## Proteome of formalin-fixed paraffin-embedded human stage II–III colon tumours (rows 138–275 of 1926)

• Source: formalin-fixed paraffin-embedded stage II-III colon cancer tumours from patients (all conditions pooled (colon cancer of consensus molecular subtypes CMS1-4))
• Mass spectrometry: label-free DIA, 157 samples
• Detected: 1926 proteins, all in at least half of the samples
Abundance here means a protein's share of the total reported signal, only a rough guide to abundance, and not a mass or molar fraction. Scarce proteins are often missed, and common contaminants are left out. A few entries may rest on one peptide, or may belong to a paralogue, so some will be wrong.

Protein disulfide-isomerase A4 (PDIA4): 1200 ppm; Serpin H1 (SERPINH1): 1200 ppm; TATA-binding protein-associated factor 2N (TAF15): 1200 ppm; Serine/arginine repetitive matrix protein 2 (SRRM2): 1200 ppm; Eukaryotic translation initiation factor 4B (EIF4B): 1200 ppm; Stress-70 protein, mitochondrial (HSPA9): 1200 ppm; Macrophage migration inhibitory factor (MIF): 1100 ppm; 14-3-3 protein gamma (YWHAG): 1100 ppm; WD repeat-containing protein 1 (WDR1): 1100 ppm; Mimecan (OGN): 1100 ppm, seen in 155 of 157; Galectin-3 (LGALS3): 1100 ppm; F-actin-capping protein subunit alpha-1 (CAPZA1): 1100 ppm; Hemopexin (HPX): 1100 ppm; Tubulin beta chain (TUBB): 1100 ppm; Heat shock cognate 71 kDa protein (HSPA8): 1100 ppm; EMILIN1: 1100 ppm.
Myosin regulatory light chain 12B (MYL12B): 1100 ppm; Immunoglobulin heavy constant gamma 2 (IGHG2): 1100 ppm, seen in 155 of 157; Transmembrane protein 109 (TMEM109): 1100 ppm; Putative coiled-coil-helix-coiled-coil-helix domain-containing protein CHCHD2P9, mitochondrial (CHCHD2P9): 1100 ppm, seen in 156 of 157; Tubulin beta-2A chain (TUBB2A): 1000 ppm; Nucleolin (NCL): 1000 ppm; Myosin-11 (MYH11): 1000 ppm; Transcription intermediary factor 1-beta (TRIM28): 1000 ppm; 40S ribosomal protein S18 (RPS18): 1000 ppm; Ubiquitin-conjugating enzyme E2 N (UBE2N): 1000 ppm; Zyxin (ZYX): 1000 ppm; Calmodulin-1 (CALM1): 1000 ppm; Fructose-bisphosphate aldolase A (ALDOA): 1000 ppm; Major vault protein (MVP): 1000 ppm; Solute carrier family 12 member 2 (SLC12A2): 1000 ppm; ATP synthase subunit beta, mitochondrial (ATP5F1B): 1000 ppm.
Inorganic pyrophosphatase (PPA1): 1000 ppm; 14-3-3 protein epsilon (YWHAE): 1000 ppm; Laminin subunit beta-2 (LAMB2): 990 ppm; Ras GTPase-activating-like protein IQGAP1 (IQGAP1): 980 ppm; Thymidine phosphorylase (TYMP): 980 ppm; Serine/arginine-rich splicing factor 1 (SRSF1): 980 ppm; Cathepsin B (CTSB): 970 ppm; Triosephosphate isomerase (TPI1): 970 ppm; Small ubiquitin-related modifier 3 (SUMO3): 960 ppm; Non-POU domain-containing octamer-binding protein (NONO): 960 ppm; Probable ATP-dependent RNA helicase DDX5 (DDX5): 960 ppm; Moesin (MSN): 960 ppm; Elongation factor 2 (EEF2): 950 ppm; Tropomyosin alpha-1 chain (TPM1): 940 ppm, seen in 156 of 157; 14-3-3 protein eta (YWHAH): 930 ppm, seen in 156 of 157; Immunoglobulin kappa constant (IGKC): 920 ppm.
Immunoglobulin J chain (JCHAIN): 920 ppm, seen in 155 of 157; Polyadenylate-binding protein 1 (PABPC1): 920 ppm; Cytosolic non-specific dipeptidase (CNDP2): 900 ppm; Spectrin beta chain, non-erythrocytic 1 (SPTBN1): 890 ppm; Glutathione S-transferase P (GSTP1): 890 ppm; Annexin A11 (ANXA11): 890 ppm, seen in 154 of 157; 60S ribosomal protein L24 (RPL24): 880 ppm; Histone H2A type 2-B (H2AC21): 880 ppm; SRA stem-loop-interacting RNA-binding protein, mitochondrial (SLIRP): 880 ppm; Immunoglobulin heavy constant mu (IGHM): 870 ppm, seen in 156 of 157; Serine/arginine-rich splicing factor 7 (SRSF7): 870 ppm; PDZ and LIM domain protein 7 (PDLIM7): 870 ppm; ADP/ATP translocase 2 (SLC25A5): 870 ppm, seen in 151 of 157; PDZ and LIM domain protein 1 (PDLIM1): 850 ppm; MH0008_GL0010218: 850 ppm, seen in 155 of 157; Heat shock 70 kDa protein 1A (HSPA1A): 840 ppm.
Phosphoglycerate kinase 1 (PGK1): 840 ppm; Sodium/potassium-transporting ATPase subunit alpha-1 (ATP1A1): 830 ppm; Transgelin (TAGLN): 830 ppm; Annexin A2 (ANXA2): 830 ppm; Biglycan (BGN): 830 ppm; Adenosylhomocysteinase (AHCY): 820 ppm; Lysosome-associated membrane glycoprotein 1 (LAMP1): 820 ppm, seen in 154 of 157; 40S ribosomal protein S25 (RPS25): 820 ppm; Apolipoprotein E (APOE): 820 ppm; Syndecan-1 (SDC1): 810 ppm, seen in 154 of 157; Neuroblast differentiation-associated protein AHNAK (AHNAK): 810 ppm; Protein S100-A6 (S100A6): 810 ppm; RNA-binding protein Raly (RALY): 810 ppm; Glutathione S-transferase omega-1 (GSTO1): 800 ppm; Peroxidasin homolog (PXDN): 800 ppm, seen in 120 of 157; Heterogeneous nuclear ribonucleoprotein H (HNRNPH1): 790 ppm.
Filamin-B (FLNB): 790 ppm; Peroxiredoxin-5, mitochondrial (PRDX5): 780 ppm; Actin-related protein 2/3 complex subunit 4 (ARPC4): 770 ppm; Ras-related protein Rab-11B (RAB11B): 770 ppm; zzY-FGCZCont00450: 760 ppm, seen in 153 of 157; 60S ribosomal protein L11 (RPL11): 760 ppm, seen in 155 of 157; Transketolase (TKT): 750 ppm; Heterogeneous nuclear ribonucleoprotein R (HNRNPR): 750 ppm; Cytosol aminopeptidase (LAP3): 750 ppm; Mitogen-activated protein kinase 1 (MAPK1): 750 ppm; Dermatopontin (DPT): 750 ppm, seen in 156 of 157; Synaptic vesicle membrane protein VAT-1 homolog (VAT1): 750 ppm; Alpha-1-antitrypsin (SERPINA1): 740 ppm; Elongation factor 1-gamma (EEF1G): 740 ppm; 60S ribosomal protein L15 (RPL15): 730 ppm; Heat shock protein beta-6 (HSPB6): 730 ppm, seen in 155 of 157.
Chondroitin sulfate proteoglycan 4 (CSPG4): 730 ppm, seen in 153 of 157; Splicing factor 1 (SF1): 720 ppm, seen in 156 of 157; Transferrin receptor protein 1 (TFRC): 720 ppm, seen in 155 of 157; RNA-binding protein 14 (RBM14): 710 ppm; U6 snRNA-associated Sm-like protein LSm3 (LSM3): 710 ppm; Electron transfer flavoprotein subunit beta (ETFB): 700 ppm; Thymosin beta-10 (TMSB10): 700 ppm; BGI-17A_GL0000491: 700 ppm, seen in 155 of 157; Aldehyde dehydrogenase, mitochondrial (ALDH2): 700 ppm; SAP domain-containing ribonucleoprotein (SARNP): 680 ppm, seen in 154 of 157; U4/U6.U5 tri-snRNP-associated protein 2 (USP39): 680 ppm, seen in 153 of 157; Annexin A6 (ANXA6): 680 ppm; Caldesmon (CALD1): 670 ppm; Dihydropyrimidinase-related protein 2 (DPYSL2): 670 ppm; 553171.HMPREF0648_1072: 670 ppm; Decorin (DCN): 670 ppm.
Periostin (POSTN): 670 ppm; Lamin-B2 (LMNB2): 670 ppm; 60S ribosomal protein L4 (RPL4): 670 ppm; Guanine nucleotide-binding protein G(i) subunit alpha-2 (GNAI2): 660 ppm, seen in 153 of 157; Coronin-1B (CORO1B): 660 ppm; Ferritin light chain (FTL): 650 ppm; Annexin A4 (ANXA4): 650 ppm; Polypyrimidine tract-binding protein 1 (PTBP1): 650 ppm; THO complex subunit 4 (ALYREF): 640 ppm; 40S ribosomal protein S26 (RPS26): 640 ppm; Adenylate kinase 2, mitochondrial (AK2): 640 ppm; 60S ribosomal protein L12 (RPL12): 630 ppm; 60S ribosomal protein L7a (RPL7A): 630 ppm; Nicotinamide phosphoribosyltransferase (NAMPT): 630 ppm, seen in 155 of 157; Tropomyosin alpha-3 chain (TPM3): 630 ppm; Nidogen-1 (NID1): 630 ppm.
Versican core protein (VCAN): 630 ppm, seen in 153 of 157; 60S ribosomal protein L26 (RPL26): 630 ppm, seen in 156 of 157; Stress-induced-phosphoprotein 1 (STIP1): 630 ppm, seen in 156 of 157; Smoothelin (SMTN): 630 ppm, seen in 154 of 157; Eukaryotic translation initiation factor 6 (EIF6): 620 ppm, seen in 153 of 157; Coronin-1A (CORO1A): 620 ppm; Ezrin (EZR): 620 ppm, seen in 156 of 157; 40S ribosomal protein S13 (RPS13): 620 ppm, seen in 156 of 157; MAPK-interacting and spindle-stabilizing protein-like (MAPK1IP1L): 620 ppm, seen in 156 of 157; Lipoma-preferred partner (LPP): 610 ppm.